C05D9.9 – TransThyretin-Related family domain, Caenorhabditis elegans

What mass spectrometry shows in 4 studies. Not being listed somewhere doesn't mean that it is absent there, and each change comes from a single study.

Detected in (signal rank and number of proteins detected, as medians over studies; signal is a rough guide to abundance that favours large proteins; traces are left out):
• dauer larva; #2100 of 3100 (1 study)
• whole body; #2800 of 4900 (2 studies, 2800 to 2900)

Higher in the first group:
• whole adult C. elegans worms; daf-2(e1370) vs wild type, both at day 15 of adulthood: 1.9-fold (n=4)
• whole wild-type Caenorhabditis elegans worms grown on E. coli; metformin (100 mM) vs untreated, in wild-type worms: 1.6-fold (n=3)

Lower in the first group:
• whole daf-2(e1370) mutant Caenorhabditis elegans larvae; L3 larvae (exiting dauer) vs dauer larvae: quantified only in dauer (n=3)